**Camk2d Calcium/calmodulin-dependent protein kinase type II subunit delta, Rattus norvegicus**

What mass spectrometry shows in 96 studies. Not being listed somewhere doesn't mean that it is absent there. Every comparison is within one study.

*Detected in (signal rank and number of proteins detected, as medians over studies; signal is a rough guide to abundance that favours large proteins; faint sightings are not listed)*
- cultured neuronal cells: #200 of 6300 (1 study)
- nucleus accumbens: #330 of 5900 (2 studies)
- atrial cardiomyocytes: #310 of 4400 (1 study)
- medial amygdala: #330 of 4500 (1 study)
- cerebellum molecular layer: #370 of 5100 (1 study)
- medial prefrontal cortex: #350 of 4500 (1 study)
- neocortex: #340 of 3300 (1 study)
- intestinal fluid: #130 of 480 (1 study)
- lateral septum: #400 of 3800 (1 study)
- PC12 cells: #440 of 3600 (3 studies, 170 to 720)
- left atrium: #590 of 5600 (1 study)
- right atrium: #620 of 5700 (1 study)
- left ventricle: #600 of 5400 (1 study)
- retina: #200 of 520 (2 studies, 190 to 220)
- right ventricle: #680 of 5300 (1 study)
- cerebellar white matter: #690 of 4900 (1 study)
- spinal cord: #750 of 5500 (4 studies, 330 to 3300)
- cortical neurons: #700 of 4700 (1 study)
- brain: #590 of 3200 (9 studies, middle half 550 to 810)
- heart ventricle: #520 of 2100 (1 study)
- heart left ventricle: #680 of 3300 (4 studies, 390 to 1400)
- lung: #860 of 5100 (3 studies, 760 to 900)
- visual cortex: #550 of 1900 (1 study)
- spleen: #650 of 2600 (1 study)
- R28 cells: #840 of 4200 (1 study)
- hippocampus: #880 of 4400 (9 studies, middle half 700 to 1100)
- NR8383 cells: #820 of 3700 (2 studies, 750 to 880)
- cerebral cortex: #850 of 3900 (1 study)
- skeletal muscle: #710 of 2600 (2 studies, 700 to 730)
- heart: #900 of 4000 (11 studies, middle half 750 to 1300)
- spinal dorsal horn: #590 of 1700 (1 study)
- C6 cells: #540 of 1300 (1 study)
- cardiomyocyte-neuron co-culture: #750 of 2500 (1 study)
- neurointermediate lobe of pituitary: #1500 of 7400 (2 studies, 970 to 2000)
- cardiomyocytes: #1100 of 3500 (4 studies, 550 to 1700)
- cardiac fibroblasts: #950 of 2800 (1 study)
- NR8383 macrophages: #660 of 1300 (1 study)
- frontal cortex: #1400 of 5800 (2 studies, 610 to 2300)
- plantaris muscle: #670 of 1100 (1 study)
- astrocytes: #960 of 2200 (2 studies, 540 to 1400)
- colon: #890 of 1800 (1 study)
- oligodendrocyte precursor cells: #1300 of 3400 (1 study)
- ovary: #1200 of 2400 (1 study)
- testis: #1300 of 3000 (4 studies, 1200 to 2000)
- biotube graft: #1000 of 1600 (1 study)
- primitive heart tube: #2300 of 7100 (1 study)
- submandibular gland: #1900 of 4700 (1 study)
- RCS cells: #1600 of 3400 (1 study)
- bone marrow mesenchymal stromal cells: #2400 of 7300 (1 study)
- Sertoli cells: #2100 of 4400 (1 study)
- glomerulus: #2500 of 6200 (1 study)
- kidney tubules: #2500 of 5900 (1 study)
- kidney: #2000 of 4000 (4 studies, 1800 to 3600)
- trigeminal ganglion: #2300 of 4800 (1 study)
- thymus: #2500 of 3800 (1 study)
- INS-1 cells: #3100 of 5000 (1 study)
- INS-1E cells: #4500 of 10000 (1 study)

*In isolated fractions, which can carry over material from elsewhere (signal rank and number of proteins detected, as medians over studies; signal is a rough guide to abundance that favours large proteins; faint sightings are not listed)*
- forebrain, postsynaptic density lattice: #55 of 360 (1 study)
- frontal cortex, synaptosomes: #370 of 6700 (1 study)
- hippocampus, synaptosomes: #230 of 2100 (1 study)
- brain, synaptic vesicles: #240 of 2300 (2 studies, 97 to 380)
- PC12 cells, culture medium: #330 of 1600 (2 studies, 320 to 330)
- L6 myoblasts, membranes: #850 of 6200 (1 study)
- cultured neuronal cells, culture medium: #730 of 2900 (1 study)
- hippocampus, synaptoneurosomes: #1100 of 3800 (1 study)
- INS-1E cells, membranes: #2600 of 9300 (1 study)

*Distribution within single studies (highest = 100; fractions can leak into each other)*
- brain 100, spleen 49, skeletal muscle 46, lung 35, down to kidney 7
- skeletal muscle 100, lung 91, testis 47, kidney 25
- tumor cell spheroids 100, angiotumoroids 49, microvascular fragment spheroids 25
- fractions of INS-1E cells: membranes 100, whole 45, nucleus 35, cytoplasm 25

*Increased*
- angiotumoroid (tumor cells plus microvascular fragments) vs microvascular fragment spheroid, in angiotumoroids of primary rat breast tumor cells co-cultured with adipose-derived microvascular fragments in low-attachment culture vs spheroids of rat adipose-derived microvascular fragments grown in low-attachment culture: 1.9× (n=4)
- NHE6 knockout vs wild type, in hippocampus of 8.5-month-old male rats: 1.6× (n=7)
- 3 days of differentiation vs undifferentiated myoblasts, in membrane-enriched fraction of rat L6 myoblast cell line differentiated into myotubes: 1.5× (n=3)
- 7-day myotubes vs undifferentiated myoblasts, in membrane-enriched fraction of rat L6 myoblast cell line differentiated into myotubes: 1.6× (n=3)

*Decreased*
- angiotumoroid (tumor cells plus microvascular fragments) vs tumor cell spheroid, in angiotumoroids of primary rat breast tumor cells co-cultured with adipose-derived microvascular fragments in low-attachment culture vs spheroids of primary rat breast tumor cells grown in low-attachment culture: 2× (n=4)

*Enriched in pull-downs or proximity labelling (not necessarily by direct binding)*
- AKAP2 immunoprecipitation vs control IgG, in anti-AKAP2 immunoprecipitations from primary rat cardiac fibroblasts: quantified only in AKAP2 IP (n=3)

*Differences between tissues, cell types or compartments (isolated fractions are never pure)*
- synaptic vesicle fraction vs synaptosome fraction, in Rattus norvegicus brain: 2.4× lower (n=3)
- brain vs liver, in Rattus norvegicus: quantified only in brain (n=3)
- cytoplasm vs total lysate, in Rattus norvegicus INS-1E cells: 2.5× lower (n=3)
- membrane fraction vs total lysate, in Rattus norvegicus INS-1E cells: 1.8× higher (n=3)
- kidney vs lung, in Rattus norvegicus: 4.4× lower (n=8, technical repeats)
- liver vs brain, in Rattus norvegicus: 78× lower (n=8, technical repeats)
- lung vs kidney, in Rattus norvegicus: 3.3× higher (n=4)
- leg muscle vs kidney, in Rattus norvegicus: 4.3× higher (n=4)
- testis vs liver, both fresh frozen, in Rattus norvegicus: quantified only in testis frozen (n=4)
- testis vs kidney, in Rattus norvegicus: 1.9× higher (n=4)

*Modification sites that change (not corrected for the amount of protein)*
- S315 and/or S319 phosphorylation (P15791): DNP vs untreated, in differentiated rat L6 myotubes: 5.5× lower (n=4)
- S315 and/or S319 phosphorylation (P15791): aripiprazole vs untreated, in differentiated rat L6 myotubes: 2.8× lower (n=4)
- T353 phosphorylation (P15791): hyperosmotic stress vs untreated, in differentiated rat L6 myotubes: 30× lower (n=3)
- T371 phosphorylation (P15791): hyperosmotic stress vs untreated, in differentiated rat L6 myotubes: 4× lower (n=3)